Title: Small ribosomal subunit protein uS2 (Rpsa) in Rattus norvegicus

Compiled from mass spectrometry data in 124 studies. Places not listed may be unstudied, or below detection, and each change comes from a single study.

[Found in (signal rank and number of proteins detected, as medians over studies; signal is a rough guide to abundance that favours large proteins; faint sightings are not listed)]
  submandibular gland	no. 37 of 4700 (1 study)
  heart primordium	no. 94 of 7200 (1 study)
  prostate	no. 81 of 3900 (1 study)
  ovary	no. 65 of 2400 (1 study)
  PC12 cells	no. 83 of 3600 (3 studies, 82 to 120)
  cardiac fibroblasts	no. 77 of 2800 (1 study)
  NR8383 cells	no. 98 of 3700 (2 studies, 97 to 100)
  RCS cells	no. 98 of 3400 (1 study)
  primitive heart tube	no. 150 of 7100 (1 study)
  cardiomyocytes	no. 110 of 3500 (4 studies, 80 to 1000)
  astrocytes	no. 98 of 2200 (2 studies, 70 to 130)
  cortical neurons	no. 130 of 3300 (2 studies, 53 to 210)
  INS-1E cells	no. 200 of 6300 (2 studies, 170 to 230)
  bone marrow mesenchymal stromal cells	no. 230 of 7300 (1 study)
  NR8383 macrophages	no. 98 of 1300 (1 study)
  atrial cardiomyocytes	no. 180 of 4400 (1 study)
  thymus	no. 170 of 3800 (1 study)
  INS-1 832/13 cells	no. 170 of 3200 (1 study)
  C6 cells	no. 98 of 1100 (2 studies, 81 to 110)
  cultured neuronal cells	no. 250 of 6300 (1 study)
  spleen	no. 170 of 2600 (1 study)
  lung	no. 230 of 5100 (3 studies, 190 to 240)
  testis	no. 190 of 3000 (4 studies, 120 to 240)
  heart ventricle	no. 180 of 2100 (1 study)
  INS-1 cells	no. 290 of 5000 (1 study)
  liver	no. 240 of 3000 (14 studies, middle half 160 to 270)
  oligodendrocyte precursor cells	no. 270 of 3400 (1 study)
  primary hepatocytes	no. 210 of 2200 (1 study)
  glomerulus	no. 370 of 6200 (1 study)
  left atrium	no. 360 of 5600 (1 study)
  skeletal muscle	no. 250 of 2600 (2 studies, 240 to 270)
  colon	no. 220 of 1800 (1 study)
  right atrium	no. 400 of 5700 (1 study)
  kidney	no. 290 of 2900 (5 studies, 260 to 410)
  periodontal ligament	no. 77 of 190 (1 study)
  cerebrospinal fluid	no. 180 of 990 (1 study)
  retina	no. 150 of 690 (1 study)
  kidney tubules	no. 460 of 5900 (1 study)
  cardiomyocyte-neuron co-culture	no. 300 of 2500 (1 study)
  trigeminal ganglion	no. 430 of 4800 (1 study)
  cochlea	no. 280 of 2000 (1 study)
  left ventricle	no. 470 of 5400 (1 study)
  heart left ventricle	no. 400 of 3300 (5 studies, 300 to 750)
  right ventricle	no. 410 of 3200 (2 studies, 380 to 440)
  brain	no. 410 of 3000 (8 studies, middle half 380 to 570)
  ependymal cells	no. 270 of 1100 (1 study)
  liver microtissues	no. 250 of 880 (1 study)
  tibialis anterior muscle	no. 220 of 640 (1 study)
  spinal cord	no. 640 of 5500 (4 studies, 360 to 1900)
  biotube graft	no. 350 of 1600 (1 study)
  muscle	no. 370 of 1400 (1 study)
  neurointermediate lobe of pituitary	no. 850 of 7400 (2 studies, 620 to 1100)
  frontal cortex	no. 760 of 5800 (2 studies)
  visual cortex	no. 450 of 1900 (1 study)
  medial amygdala	no. 700 of 4500 (1 study)
  lateral septum	no. 640 of 3800 (1 study)
  neocortex	no. 600 of 3300 (1 study)
  heart	no. 490 of 2100 (14 studies, middle half 400 to 640)
  skin	no. 320 of 780 (1 study)
  hippocampus	no. 740 of 4200 (10 studies, middle half 580 to 960)
  gastrocnemius muscle	no. 240 of 400 (1 study)
  bronchoalveolar lavage fluid	no. 270 of 470 (1 study)
  spinal dorsal horn	no. 530 of 1700 (1 study)
  cerebral cortex	no. 840 of 3900 (1 study)
  plantaris muscle	no. 490 of 1100 (1 study)
  spermatids	no. 1300 of 4200 (1 study)
  nucleus accumbens	no. 1500 of 5900 (2 studies)
  Sertoli cells	no. 1500 of 4400 (1 study)
  spermatocytes	no. 1600 of 4300 (1 study)
  R28 cells	no. 1600 of 4200 (1 study)
  blood	no. 950 of 1400 (1 study)
  medial prefrontal cortex	no. 3100 of 4500 (1 study)

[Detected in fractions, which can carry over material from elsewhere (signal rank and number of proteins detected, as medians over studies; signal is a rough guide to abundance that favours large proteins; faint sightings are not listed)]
  INS-1E cells, membranes	no. 96 of 9300 (1 study)
  INS-1E cells, nucleus	no. 130 of 9300 (1 study)
  INS-1E cells, cytoplasm	no. 280 of 6800 (1 study)
  PC12 cells, culture medium	no. 160 of 1600 (2 studies, 120 to 200)
  NR8383 cells, culture medium	no. 120 of 780 (1 study)
  liver, microsomes	no. 330 of 5400 (1 study)
  hippocampus, synaptosomes	no. 250 of 2100 (1 study)
  NR8383 macrophages, culture medium	no. 130 of 540 (1 study)
  juxtamedullary renal cortex, depleted of abundant proteins	no. 230 of 1500 (1 study)
  outer renal cortex, depleted of abundant proteins	no. 240 of 1500 (1 study)
  brain, synaptic vesicles	no. 390 of 3200 (1 study)
  forebrain, nucleus	no. 200 of 850 (1 study)
  C6 cells, culture medium	no. 180 of 630 (1 study)
  cultured neuronal cells, culture medium	no. 450 of 2900 (1 study)
  striatum, membranes	no. 460 of 2400 (1 study)
  prefrontal cortex, synaptosomes	no. 440 of 1800 (1 study)
  spermatids, manchette	no. 500 of 1700 (1 study)
  right ventricle, mitochondria	no. 680 of 2500 (1 study)
  cultured neurons, membranes	no. 670 of 2300 (1 study)
  hippocampus, synaptoneurosomes	no. 920 of 3800 (1 study)
  frontal cortex, synaptosomes	no. 1400 of 6700 (1 study)

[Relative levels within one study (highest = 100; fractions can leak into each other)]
  fractions of INS-1E cells: nucleus 100, membranes 64, whole 44, cytoplasm 37

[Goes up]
  MCAO with 1 day reperfusion vs sham [right cerebral cortex of adult rats]: 1.6× (n=4)
  3 days of differentiation vs undifferentiated myoblasts [membrane-enriched fraction of rat L6 myoblast cell line differentiated into myotubes]: 1.6× (n=3)
  7-day myotubes vs undifferentiated myoblasts [membrane-enriched fraction of rat L6 myoblast cell line differentiated into myotubes]: 1.6× (n=3)

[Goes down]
  VAMP7 knockout vs wild type [secreted proteins in the culture medium of rat PC12 cells]: 4.1× (n=3)

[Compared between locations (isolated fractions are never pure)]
  brain vs liver [Rattus norvegicus]: 1.7× lower (n=3)
  cytoplasm vs total lysate [Rattus norvegicus INS-1E cells]: 1.5× lower (n=3)
  nucleus vs total lysate [Rattus norvegicus INS-1E cells]: 2.2× higher (n=3)
  kidney vs liver [Rattus norvegicus]: 1.5× lower (n=3)
  liver vs brain [Rattus norvegicus]: 2× higher (n=8, technical repeats)
  skeletal muscle vs liver, both fresh frozen [Rattus norvegicus]: 2.8× lower (n=4)
  skeletal muscle vs heart [Rattus norvegicus]: 2.2× higher (n=8, technical repeats)
  testis vs liver, both fresh frozen [Rattus norvegicus]: 1.7× lower (n=4)